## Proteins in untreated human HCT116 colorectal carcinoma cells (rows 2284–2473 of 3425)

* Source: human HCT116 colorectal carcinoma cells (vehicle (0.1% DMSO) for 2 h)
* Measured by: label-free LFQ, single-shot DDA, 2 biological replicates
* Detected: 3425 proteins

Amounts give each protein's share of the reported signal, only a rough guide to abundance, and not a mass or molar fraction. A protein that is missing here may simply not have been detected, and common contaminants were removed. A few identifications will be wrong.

| gene | accession | protein | amount (ppm) | found in |
| --- | --- | --- | --- | --- |
| UBA5 | Q9GZZ9 | Ubiquitin-like modifier-activating enzyme 5 | 23 | 2/2 |
| CDC123 | O75794 | Translation initiation factor eIF2 assembly protein | 23 | 2/2 |
| PCYT2 | Q99447 | Ethanolamine-phosphate cytidylyltransferase | 23 | 2/2 |
| RPRD1A | Q96P16 | Regulation of nuclear pre-mRNA domain-containing protein 1A | 23 | 2/2 |
| MRPS25 | P82663 | Small ribosomal subunit protein mS25 | 23 | 2/2 |
| CHRAC1 | Q9NRG0 | Chromatin accessibility complex protein 1 | 23 | 2/2 |
| DRAP1 | Q14919 | Dr1-associated corepressor | 23 | 2/2 |
| DIS3L2 | Q8IYB7 | DIS3-like exonuclease 2 | 23 | 2/2 |
| PPP1R9B | Q96SB3 | Neurabin-2 | 23 | 2/2 |
| TRIM21 | P19474 | E3 ubiquitin-protein ligase TRIM21 | 23 | 2/2 |
| LZIC | Q8WZA0 | Protein LZIC | 23 | 2/2 |
| TBCE | Q15813 | Tubulin-specific chaperone E | 23 | 2/2 |
| NCDN | Q9UBB6 | Neurochondrin | 23 | 2/2 |
| EIF1AD | Q8N9N8 | Probable RNA-binding protein EIF1AD | 23 | 2/2 |
| ESYT1 | Q9BSJ8 | Extended synaptotagmin-1 | 23 | 1/2 |
| SLBP | Q14493 | Histone RNA hairpin-binding protein | 23 | 2/2 |
| WDR70 | Q9NW82 | WD repeat-containing protein 70 | 23 | 2/2 |
| RBBP9 | O75884 | Serine hydrolase RBBP9 | 23 | 2/2 |
| HERC4 | Q5GLZ8 | Probable E3 ubiquitin-protein ligase HERC4 | 23 | 2/2 |
| PPP4R1 | Q8TF05 | Serine/threonine-protein phosphatase 4 regulatory subunit 1 | 23 | 2/2 |
| TMEM70 | Q9BUB7 | Transmembrane protein 70, mitochondrial | 23 | 2/2 |
| POLR2I | P36954 | DNA-directed RNA polymerase II subunit RPB9 | 23 | 2/2 |
| PIH1D1 | Q9NWS0 | PIH1 domain-containing protein 1 | 23 | 2/2 |
| GMPPA | Q96IJ6 | Mannose-1-phosphate guanylyltransferase regulatory subunit alpha | 23 | 2/2 |
| DDX41 | Q9UJV9 | Probable ATP-dependent RNA helicase DDX41 | 23 | 2/2 |
| STXBP2 | Q15833 | Syntaxin-binding protein 2 | 23 | 2/2 |
| CLPTM1 | O96005 | Putative lipid scramblase CLPTM1 | 23 | 2/2 |
| SPINT2 | O43291 | Kunitz-type protease inhibitor 2 | 23 | 2/2 |
| MRPS26 | Q9BYN8 | Small ribosomal subunit protein mS26 | 22 | 2/2 |
| RAB8A | P61006 | Ras-related protein Rab-8A | 22 | 2/2 |
| CLIP1 | P30622 | CAP-Gly domain-containing linker protein 1 | 22 | 2/2 |
| MTHFS | P49914 | 5-formyltetrahydrofolate cyclo-ligase | 22 | 2/2 |
| SP100 | P23497 | Nuclear autoantigen Sp-100 | 22 | 2/2 |
| PPM1H | Q9ULR3 | Protein phosphatase 1H | 22 | 1/2 |
| UBE2A | P49459 | Ubiquitin-conjugating enzyme E2 A | 22 | 1/2 |
| MRPS31 | Q92665 | Small ribosomal subunit protein mS31 | 22 | 2/2 |
| GTF3C2 | Q8WUA4 | General transcription factor 3C polypeptide 2 | 22 | 2/2 |
| CMAS | Q8NFW8 | N-acylneuraminate cytidylyltransferase | 22 | 2/2 |
| KIF11 | P52732 | Kinesin-like protein KIF11 | 22 | 2/2 |
| TPX2 | Q9ULW0 | Targeting protein for Xklp2 | 22 | 2/2 |
| PTRHD1 | Q6GMV3 | Putative peptidyl-tRNA hydrolase PTRHD1 | 22 | 2/2 |
| EIF4E2 | O60573 | Eukaryotic translation initiation factor 4E type 2 | 22 | 2/2 |
| STX12 | Q86Y82 | Syntaxin-12 | 22 | 2/2 |
| RIOK2 | Q9BVS4 | Serine/threonine-protein kinase RIO2 | 22 | 2/2 |
| EPS15L1 | Q9UBC2 | Epidermal growth factor receptor substrate 15-like 1 | 22 | 2/2 |
| MRPL18 | Q9H0U6 | Large ribosomal subunit protein uL18m | 22 | 2/2 |
| POLD2 | P49005 | DNA polymerase delta subunit 2 | 22 | 2/2 |
| UNC119B | A6NIH7 | Protein unc-119 homolog B | 22 | 2/2 |
| SURF2 | Q15527 | Surfeit locus protein 2 | 22 | 2/2 |
| HIBADH | P31937 | 3-hydroxyisobutyrate dehydrogenase, mitochondrial | 22 | 2/2 |
| ACAP2 | Q15057 | Arf-GAP with coiled-coil, ANK repeat and PH domain-containing protein 2 | 22 | 2/2 |
| PCK2 | Q16822 | Phosphoenolpyruvate carboxykinase [GTP], mitochondrial | 22 | 2/2 |
| SDAD1 | Q9NVU7 | Protein SDA1 homolog | 22 | 2/2 |
| SAP18 | O00422 | Histone deacetylase complex subunit SAP18 | 22 | 1/2 |
| WDR13 | Q9H1Z4 | WD repeat-containing protein 13 | 22 | 1/2 |
| CMC1 | Q7Z7K0 | COX assembly mitochondrial protein homolog | 22 | 2/2 |
| ARL8B | Q9NVJ2 | ADP-ribosylation factor-like protein 8B | 22 | 2/2 |
| MMUT | P22033 | Methylmalonyl-CoA mutase, mitochondrial | 22 | 2/2 |
| STAMBP | O95630 | STAM-binding protein | 22 | 2/2 |
| LARP4B | Q92615 | La-related protein 4B | 21 | 2/2 |
| RACGAP1 | Q9H0H5 | Rac GTPase-activating protein 1 | 21 | 2/2 |
| HDHD5 | Q9BXW7 | Haloacid dehalogenase-like hydrolase domain-containing 5 | 21 | 2/2 |
| ATP6V0A1 | Q93050 | V-type proton ATPase 116 kDa subunit a 1 | 21 | 2/2 |
| EED | O75530 | Polycomb protein EED | 21 | 2/2 |
| GLB1 | P16278 | Beta-galactosidase | 21 | 2/2 |
| PSME3IP1 | Q9GZU8 | PSME3-interacting protein | 21 | 2/2 |
| CENPV | Q7Z7K6 | Centromere protein V | 21 | 2/2 |
| UTP23 | Q9BRU9 | rRNA-processing protein UTP23 homolog | 21 | 2/2 |
| MTERF3 | Q96E29 | Transcription termination factor 3, mitochondrial | 21 | 2/2 |
| MT-ATP8 | P03928 | ATP synthase F(0) complex subunit 8 | 21 | 1/2 |
| CDK2 | P24941 | Cyclin-dependent kinase 2 | 21 | 2/2 |
| DCAF1 | Q9Y4B6 | DDB1- and CUL4-associated factor 1 | 21 | 1/2 |
| LIG3 | P49916 | DNA ligase 3 | 21 | 2/2 |
| ASPSCR1 | Q9BZE9 | Tether containing UBX domain for GLUT4 | 21 | 2/2 |
| IFT25 | Q9Y547 | Intraflagellar transport protein 25 homolog | 21 | 2/2 |
| BRD2 | P25440 | Bromodomain-containing protein 2 | 21 | 2/2 |
| CHMP2A | O43633 | Charged multivesicular body protein 2a | 21 | 2/2 |
| FLYWCH2 | Q96CP2 | FLYWCH family member 2 | 21 | 2/2 |
| QTRT2 | Q9H974 | Queuine tRNA-ribosyltransferase accessory subunit 2 | 21 | 1/2 |
| TFIP11 | Q9UBB9 | Tuftelin-interacting protein 11 | 21 | 2/2 |
| ASL | P04424 | Argininosuccinate lyase | 21 | 2/2 |
| MOB4 | Q9Y3A3 | MOB-like protein phocein | 21 | 2/2 |
| DPCD | Q9BVM2 | Protein DPCD | 21 | 2/2 |
| MAP2K4 | P45985 | Dual specificity mitogen-activated protein kinase kinase 4 | 21 | 2/2 |
| GALM | Q96C23 | Galactose mutarotase | 21 | 1/2 |
| DHPS | P49366 | Deoxyhypusine synthase | 21 | 2/2 |
| NAPRT | Q6XQN6 | Nicotinate phosphoribosyltransferase | 21 | 2/2 |
| MIS18A | Q9NYP9 | Protein Mis18-alpha | 21 | 2/2 |
| CTR9 | Q6PD62 | RNA polymerase-associated protein CTR9 homolog | 20 | 2/2 |
| CNOT9 | Q92600 | CCR4-NOT transcription complex subunit 9 | 20 | 2/2 |
| BROX | Q5VW32 | BRO1 domain-containing protein BROX | 20 | 2/2 |
| DRG2 | P55039 | Developmentally-regulated GTP-binding protein 2 | 20 | 2/2 |
| MRPS5 | P82675 | Small ribosomal subunit protein uS5m | 20 | 2/2 |
| NOL10 | Q9BSC4 | Nucleolar protein 10 | 20 | 2/2 |
| NDUFB8 | O95169 | NADH dehydrogenase [ubiquinone] 1 beta subcomplex subunit 8, mitochondrial | 20 | 2/2 |
| TRUB1 | Q8WWH5 | Pseudouridylate synthase TRUB1 | 20 | 2/2 |
| RDH11 | Q8TC12 | Retinol dehydrogenase 11 | 20 | 2/2 |
| CSNK1D | P48730 | Casein kinase I isoform delta | 20 | 2/2 |
| ANLN | Q9NQW6 | Anillin | 20 | 2/2 |
| GMPR2 | Q9P2T1 | GMP reductase 2 | 20 | 2/2 |
| TBL2 | Q9Y4P3 | Transducin beta-like protein 2 | 20 | 2/2 |
| NFKB1 | P19838 | Nuclear factor NF-kappa-B p105 subunit | 20 | 2/2 |
| MPG | P29372 | DNA-3-methyladenine glycosylase | 20 | 2/2 |
| SSR1 | P43307 | Translocon-associated protein subunit alpha | 20 | 1/2 |
| CDK9 | P50750 | Cyclin-dependent kinase 9 | 20 | 2/2 |
| NDUFA2 | O43678 | NADH dehydrogenase [ubiquinone] 1 alpha subcomplex subunit 2 | 20 | 2/2 |
| ITPR3 | Q14573 | Inositol 1,4,5-trisphosphate-gated calcium channel ITPR3 | 20 | 2/2 |
| GSK3A | P49840 | Glycogen synthase kinase-3 alpha | 20 | 2/2 |
| P4HA2 | O15460 | Prolyl 4-hydroxylase subunit alpha-2 | 20 | 2/2 |
| KIF21A | Q7Z4S6 | Kinesin-like protein KIF21A | 20 | 2/2 |
| SRP19 | P09132 | Signal recognition particle 19 kDa protein | 20 | 2/2 |
| YRDC | Q86U90 | Threonylcarbamoyl-AMP synthase | 20 | 2/2 |
| REPS1 | Q96D71 | RalBP1-associated Eps domain-containing protein 1 | 20 | 2/2 |
| CDK7 | P50613 | Cyclin-dependent kinase 7 | 20 | 2/2 |
| RNASET2 | O00584 | Ribonuclease T2 | 20 | 2/2 |
| GOLGA2 | Q08379 | Golgin subfamily A member 2 | 20 | 2/2 |
| SRPRA | P08240 | Signal recognition particle receptor subunit alpha | 20 | 2/2 |
| MCAT | Q8IVS2 | Malonyl-CoA-acyl carrier protein transacylase, mitochondrial | 19 | 2/2 |
| PRIM2 | P49643 | DNA primase large subunit | 19 | 2/2 |
| MRPL40 | Q9NQ50 | Large ribosomal subunit protein mL40 | 19 | 2/2 |
| COMMD3 | Q9UBI1 | COMM domain-containing protein 3 | 19 | 2/2 |
| PPCS | Q9HAB8 | Phosphopantothenate--cysteine ligase | 19 | 2/2 |
| NUDT19 | A8MXV4 | Acyl-coenzyme A diphosphatase NUDT19 | 19 | 2/2 |
| SEC11A | P67812 | Signal peptidase complex catalytic subunit SEC11A | 19 | 2/2 |
| LEO1 | Q8WVC0 | RNA polymerase-associated protein LEO1 | 19 | 2/2 |
| RAB34 | Q9BZG1 | Ras-related protein Rab-34 | 19 | 2/2 |
| LUC7L | Q9NQ29 | Putative RNA-binding protein Luc7-like 1 | 19 | 2/2 |
| ZNG1A/ZNG1C/ZNG1E/… | Q9BRT8 | Zinc-regulated GTPase metalloprotein activator 1A | 19 | 2/2 |
| EML2 | O95834 | Echinoderm microtubule-associated protein-like 2 | 19 | 2/2 |
| TIMM10 | P62072 | Mitochondrial import inner membrane translocase subunit Tim10 | 19 | 2/2 |
| MAPK3 | P27361 | Mitogen-activated protein kinase 3 | 19 | 2/2 |
| IMP4 | Q96G21 | U3 small nucleolar ribonucleoprotein protein IMP4 | 19 | 2/2 |
| SIN3A | Q96ST3 | Paired amphipathic helix protein Sin3a | 19 | 2/2 |
| KYAT3 | Q6YP21 | Kynurenine--oxoglutarate transaminase 3 | 19 | 2/2 |
| RBBP5 | Q15291 | Retinoblastoma-binding protein 5 | 19 | 2/2 |
| MRPL9 | Q9BYD2 | Large ribosomal subunit protein bL9m | 19 | 2/2 |
| ILVBL | A1L0T0 | 2-hydroxyacyl-CoA lyase 2 | 19 | 2/2 |
| ZC3H18 | Q86VM9 | Zinc finger CCCH domain-containing protein 18 | 19 | 2/2 |
| GCFC2 | P16383 | Intron Large complex component GCFC2 | 19 | 2/2 |
| DPH5 | Q9H2P9 | Diphthine methyl ester synthase | 19 | 2/2 |
| DAD1 | P61803 | Dolichyl-diphosphooligosaccharide--protein glycosyltransferase subunit DAD1 | 19 | 2/2 |
| ASF1A | Q9Y294 | Histone chaperone ASF1A | 19 | 2/2 |
| DCTN3 | O75935 | Dynactin subunit 3 | 19 | 2/2 |
| PTPN1 | P18031 | Tyrosine-protein phosphatase non-receptor type 1 | 19 | 2/2 |
| ELP3 | Q9H9T3 | Elongator complex protein 3 | 19 | 2/2 |
| NCLN | Q969V3 | BOS complex subunit NCLN | 19 | 2/2 |
| TIA1 | P31483 | Cytotoxic granule associated RNA binding protein TIA1 | 19 | 2/2 |
| ZNF330 | Q9Y3S2 | Zinc finger protein 330 | 19 | 2/2 |
| PKN1 | Q16512 | Serine/threonine-protein kinase N1 | 19 | 2/2 |
| MRPL22 | Q9NWU5 | Large ribosomal subunit protein uL22m | 19 | 2/2 |
| SCAF8 | Q9UPN6 | SR-related and CTD-associated factor 8 | 19 | 2/2 |
| ITCH | Q96J02 | E3 ubiquitin-protein ligase Itchy homolog | 19 | 2/2 |
| TM9SF4 | Q92544 | Transmembrane 9 superfamily member 4 | 19 | 2/2 |
| TPD52L1 | Q16890 | Tumor protein D53 | 19 | 2/2 |
| SREK1 | Q8WXA9 | Splicing regulatory glutamine/lysine-rich protein 1 | 19 | 2/2 |
| ZC3H4 | Q9UPT8 | Zinc finger CCCH domain-containing protein 4 | 18 | 2/2 |
| TBC1D4 | O60343 | TBC1 domain family member 4 | 18 | 2/2 |
| SUZ12 | Q15022 | Polycomb protein SUZ12 | 18 | 2/2 |
| ZCCHC8 | Q6NZY4 | Zinc finger CCHC domain-containing protein 8 | 18 | 2/2 |
| FNTA | P49354 | Protein farnesyltransferase/geranylgeranyltransferase type-1 subunit alpha | 18 | 2/2 |
| GOLGA3 | Q08378 | Golgin subfamily A member 3 | 18 | 2/2 |
| SH3KBP1 | Q96B97 | SH3 domain-containing kinase-binding protein 1 | 18 | 2/2 |
| HS2ST1 | Q7LGA3 | Heparan sulfate 2-O-sulfotransferase 1 | 18 | 2/2 |
| MRPS15 | P82914 | Small ribosomal subunit protein uS15m | 18 | 2/2 |
| DERA | Q9Y315 | Deoxyribose-phosphate aldolase | 18 | 2/2 |
| LLGL2 | Q6P1M3 | LLGL scribble cell polarity complex component 2 | 18 | 1/2 |
| STRN | O43815 | Striatin | 18 | 2/2 |
| TJP2 | Q9UDY2 | Tight junction protein 2 | 18 | 2/2 |
| PNKP | Q96T60 | Bifunctional polynucleotide phosphatase/kinase | 18 | 2/2 |
| GOLPH3 | Q9H4A6 | Golgi phosphoprotein 3 | 18 | 2/2 |
| MAPK14 | Q16539 | Mitogen-activated protein kinase 14 | 18 | 2/2 |
| PSPH | P78330 | Phosphoserine phosphatase | 18 | 2/2 |
| PDIA5 | Q14554 | Protein disulfide-isomerase A5 | 18 | 2/2 |
| HERC2 | O95714 | E3 ubiquitin-protein ligase HERC2 | 18 | 2/2 |
| MAD1L1 | Q9Y6D9 | Mitotic spindle assembly checkpoint protein MAD1 | 18 | 2/2 |
| ZRANB2 | O95218 | Zinc finger Ran-binding domain-containing protein 2 | 18 | 1/2 |
| ZNF593 | O00488 | Zinc finger protein 593 | 18 | 2/2 |
| VAV2 | P52735 | Guanine nucleotide exchange factor VAV2 | 18 | 2/2 |
| DNAAF10 | Q96MX6 | Dynein axonemal assembly factor 10 | 18 | 2/2 |
| CEP131 | Q9UPN4 | Centrosomal protein of 131 kDa | 18 | 2/2 |
| MAPRE2 | Q15555 | Microtubule-associated protein RP/EB family member 2 | 18 | 2/2 |
| RPP30 | P78346 | Ribonuclease P protein subunit p30 | 18 | 2/2 |
| RNF114 | Q9Y508 | E3 ubiquitin-protein ligase RNF114 | 18 | 2/2 |
| UAP1 | Q16222 | UDP-N-acetylhexosamine pyrophosphorylase | 18 | 2/2 |
| NDUFAF2 | Q8N183 | NADH dehydrogenase [ubiquinone] 1 alpha subcomplex assembly factor 2 | 18 | 2/2 |
| STRN3 | Q13033 | Striatin-3 | 18 | 2/2 |
| COA3 | Q9Y2R0 | Cytochrome c oxidase assembly factor 3 homolog, mitochondrial | 18 | 2/2 |
| TTC9C | Q8N5M4 | Tetratricopeptide repeat protein 9C | 18 | 2/2 |
| NDUFA6 | P56556 | NADH dehydrogenase [ubiquinone] 1 alpha subcomplex subunit 6 | 18 | 2/2 |
| AP1S1 | P61966 | AP-1 complex subunit sigma-1A | 18 | 2/2 |